**Saccharomyces cerevisiae VPS72 – Vacuolar protein sorting-associated protein 72**

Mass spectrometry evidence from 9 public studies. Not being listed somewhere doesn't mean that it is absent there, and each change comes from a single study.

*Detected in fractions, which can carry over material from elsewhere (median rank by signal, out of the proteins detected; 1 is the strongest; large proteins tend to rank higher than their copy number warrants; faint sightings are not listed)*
  cultured cells, chromatin: rank 340 of 4300 (2 studies, 250 to 430)

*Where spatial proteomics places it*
  nucleus: yeast cells

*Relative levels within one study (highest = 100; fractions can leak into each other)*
  fractions of cultured cells: 100 kDa filter retentate 100, 50 kDa filter retentate 94, 30 kDa filter retentate 10

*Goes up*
  mitochondria isolated from Saccharomyces cerevisiae YPH499 cells | 37 °C vs 23 °C in wild type | 2.1× (n=4)

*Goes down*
  chromatin fraction of alpha-factor G1-arrested Saccharomyces cerevisiae cells | Zeocin vs untreated, in wild-type cells | 3.4× (n=3)

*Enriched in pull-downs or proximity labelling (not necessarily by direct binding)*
  pull-downs with DNA baits from soluble protein extracts of wild-type Saccharomyces cerevisiae cells | telomeric DNA bait vs control DNA bait pull-down | 4.3× (n=4)

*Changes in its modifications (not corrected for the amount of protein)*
  S198 phosphorylation (Q03388): Saccharomyces cerevisiae wild-type cells grown in synthetic dextrose complete medium | nitrogen starvation vs exponential growth, wild type | 1.6× higher (n=6)
  S472 phosphorylation (Q03388): Saccharomyces cerevisiae cells grown in SD medium | 8 days of starvation vs exponential growth, both untreated | 1.9× lower (n=3)
  S502 phosphorylation (Q03388): Saccharomyces cerevisiae cells grown in synthetic dextrose complete medium | rim15 deletion vs wild type, both treated with rapamycin for 1 h | 2.4× higher (n=3)
  S538 phosphorylation (Q03388): Saccharomyces cerevisiae wild-type cells grown in synthetic dextrose complete medium | nitrogen starvation vs exponential growth, wild type | 2.4× lower (n=6)